== Vitis vinifera VIT_18s0041g01900 Elongation factor 1-gamma ==

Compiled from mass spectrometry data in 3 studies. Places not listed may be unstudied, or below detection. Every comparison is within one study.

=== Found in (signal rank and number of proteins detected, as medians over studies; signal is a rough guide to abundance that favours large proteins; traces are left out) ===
berry mesocarp  #130 of 1400 (1 study)
young leaf (Vitis vinifera with Grapevine red blotch virus)  #240 of 2400 (1 study)
leaf petiole (Vitis vinifera with Grapevine red blotch virus)  #310 of 4000 (1 study)
young leaf  #260 of 2400 (1 study)
leaf petiole  #460 of 3900 (1 study)
leaf (Vitis vinifera with Grapevine red blotch virus)  #490 of 3000 (1 study)
berry skin (Vitis vinifera with Vitis berlandieri with Vitis riparia)  #300 of 1000 (1 study)
berry skin  #320 of 1000 (1 study)
leaf  #580 of 2900 (1 study)
berry skin (Vitis vinifera with Vitis labrusca)  #340 of 820 (1 study)